Inositol monophosphatase domain containing 1, isoform CRA_a (IMPAD1), Homo sapiens [A0A024R7W0]

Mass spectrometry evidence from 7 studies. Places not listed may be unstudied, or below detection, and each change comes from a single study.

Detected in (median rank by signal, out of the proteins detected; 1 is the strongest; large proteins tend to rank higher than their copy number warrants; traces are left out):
hTERT-BJ-5ta fibroblasts — #800 of 2300 (1 study)
coronary artery smooth muscle cells — #1700 of 3600 (2 studies, 1400 to 2000)
brain microvascular endothelial cells — #2300 of 4400 (2 studies, 2200 to 2500)
NALM-6 cells — #3400 of 8100 (1 study)
LM2 cells — #3400 of 7400 (1 study)
K562 cells — #4100 of 8100 (1 study)